**ENPP6 Glycerophosphocholine cholinephosphodiesterase ENPP6 in Sus scrofa**

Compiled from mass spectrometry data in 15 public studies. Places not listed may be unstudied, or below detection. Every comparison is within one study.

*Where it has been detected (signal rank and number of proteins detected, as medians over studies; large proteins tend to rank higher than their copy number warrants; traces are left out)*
lung: #180 of 4200 (2 studies)
lung: #210 of 4600 (1 study)
lung lower lobe: #180 of 3200 (1 study)
lung upper lobe: #200 of 2900 (1 study)
WSL cells: #550 of 3300 (2 studies, 460 to 640)
airway leukocytes: #580 of 2400 (1 study)
vocal fold: #550 of 1600 (1 study)
kidney: #970 of 3300 (1 study)
small intestine submucosa: #700 of 1300 (1 study)
caudate nucleus: #1700 of 5100 (1 study)
anterior pituitary cells: #2000 of 6400 (1 study)
cerebral cortex: #2200 of 4600 (1 study)
granulosa cells: #2100 of 3700 (2 studies, 1700 to 2400)
endometrium: #3600 of 5100 (1 study)
liver: #3800 of 5600 (1 study)

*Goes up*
gestational day 108 vs adult [liver microsomes of Göttingen minipigs]: 2.6× (n=4)